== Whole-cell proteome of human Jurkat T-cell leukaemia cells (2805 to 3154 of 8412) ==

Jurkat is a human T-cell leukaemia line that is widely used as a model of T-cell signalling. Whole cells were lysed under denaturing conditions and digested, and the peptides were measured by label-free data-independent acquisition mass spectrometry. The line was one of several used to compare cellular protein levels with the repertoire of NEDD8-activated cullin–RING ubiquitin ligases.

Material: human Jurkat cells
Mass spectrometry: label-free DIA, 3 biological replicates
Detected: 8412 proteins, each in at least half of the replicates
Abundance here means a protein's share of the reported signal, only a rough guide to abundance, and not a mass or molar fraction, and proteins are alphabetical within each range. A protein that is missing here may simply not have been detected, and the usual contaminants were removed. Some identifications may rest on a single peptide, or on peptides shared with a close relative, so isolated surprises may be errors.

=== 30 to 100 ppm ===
Cofactor required for Sp1 transcriptional activation subunit 6 (A0A1W2PRB8)
AAGAB
ACSF2
ACTR8
AFG2B
ALKBH6
AMFR
ANKRD44
ANXA8L1
ARHGAP30
ARL2
ARL6IP4
ARMC1
ASAH1
ATE1
ATP5MJ
ATPAF1
BABAM1
BABAM2
BBLN
BCAT2
BCKDHA
BCKDHB
BCL11A
BDH2
BLVRB
BMS1
BOLA1
BRK1
BUB1B
BUD23
C2orf49
CA8
CAMLG
CASP8
CBX4
CCDC117
CCDC43
CCDC59
CCDC6
CCNA2
CCS
CD7
CEBPZ
CEP43
CEP97
CERS2
CERS6
CERT1
CFAP157
CHD3
CHD8
CHMP1B
CHRAC1
CHUK
CMSS1
CMTM3
CNOT10
CNOT9
CSNK1A1
CTDP1
CUL1
CYFIP2
DBT
DCP2
DECR2
DIABLO
DIDO1
DKK3
DMBT1
DNAJB12
DNAJC3
DROSHA
DSG3
DTL
DYNC1LI2
EFL1
ELP2
EMC7
ERI3
EXOC1
EXOC2
EXOC3
EXOSC8
FADD
FAM91A1
FBXO22
FECH
FKBP11
FLAD1
FNBP4
FOXRED1
FRYL
FSD1
FXN
GATB
GBF1
GCDH
GEMIN4
GEMIN5
GFM1
GHITM
GIMAP1-GIMAP5
GIT2
GLRX5
GLYR1
GNA11
GNB1L
GNPAT
GOSR1
GRIPAP1
GSDMD
GSK3B
GSTZ1
GTPBP10
Glutamyl-tRNA(Gln) amidotransferase subunit C, mitochondrial (H0YIV9)
H1-0
HDGFL3
HMG20A
HNRNPLL
HSDL1
IFT122
IMPA2
INTS11
INTS5
ITGB2
JAM3
JMJD6
KATNB1
KBTBD12
KDM2A
KGD4
KIF15
KIF22
KIFBP
KIFC1
KLC2
LCMT1
LDLR
LIMD2
LIMK2
LIN7A
LIN9
LRRC40
MAGED2
MAN2B1
MAP2K4
MAPKAPK2
MCMBP
MDP1
METAP2
MKRN2
MMP14
MMTAG2
MMUT
MOB3A
MPHOSPH8
MPRIP
MRFAP1
MRPL13
MRPL4
MRPL43
MRPL44
MRPL50
MRPL9
MTCL2
MYC
MYH11
MYO1B
MZT2B
NAA25
NACC1
NBEAL2
NCAPH2
NCBP2
NCBP3
NDUFA12
NDUFA13
NDUFA7
NDUFB5
NDUFB6
NDUFS2
NDUFV2
NEK9
NELFCD
NEPRO
NIBAN1
NIT1
NLN
NME7
NMRAL1
NOC3L
NOL7
NOM1
NOP10
NPTN
NRAS
NRF1
NSMCE2
NT5DC2
NUBP1
NUP214
NUP88
OGT
OPA1
OTULIN
P3H1
PACSIN3
PALLD
PATL1
PAXBP1
PCBD1
PCF11
PCYT1A
PDHX
PDRG1
PEX11B
PHF21A
PICALM
PLEKHA1
PLS1
PLTP
PNKD
POLA2
POLR1A
POLR1D
POLR2D
POLR2J
POLR2M
PPFIA1
PPP1R18
PPP2R5E
PRKCQ
PRRC2B
PSMB8
PTBP3
PTPN2
PUDP
PUM2
PYM1
QDPR
QRSL1
RAB43
RABGGTA
RABL6
RACGAP1
RALA
RASA1
RBM33
RBM5
RBMS1
RCL1
RELA
REXO2
RGS10
RHOT1
RICTOR
RIOK1
RP2
RPP25L
RPRD2
RRAGA
RSL24D1
RTCA
RTF2
RUFY1
RUSC2
RWDD4
SBF1
SCAF11
SCAMP2
SCRIB
SCYL2
SDCBP
SDHC
SEC24B
SEC24D
SELENOF
SENP1
SFT2D2
SGTB
SHPK
SLAIN2
SLC12A2
SLC1A4
SLC25A1
SLC39A3
SLC44A1
SLU7
SMAP2
SMIM20
SNF8
SP110
SPAG9
SPN
SPTY2D1
SSBP2
SSH2
STX4
SUPT5H
SYNJ1
SYNM
TAP1
TASOR
TERF2
TFB1M
THOC7
TIGAR
TM9SF4
TMEM214
TMEM230
TMEM263
TMEM97
TMOD2
TMUB1
TRAT1
TRIM33
TRIP11
TRMT10C
TRMT1L
TRMT61A
TRUB1
TSSC4
TTN
TXN2
UBA3
UGDH
URB2
USP22
USP3
VAMP7
VKORC1
VPS16
VPS28
VPS52
WAC
WASH3P/WASH2P
WNK1
XRCC4
YARS2
YTHDC2
ZC3HAV1L
ZCCHC10
ZFYVE19
ZGPAT
ZMAT2
ZNF143
ZNF346
ZNF638
ZWINT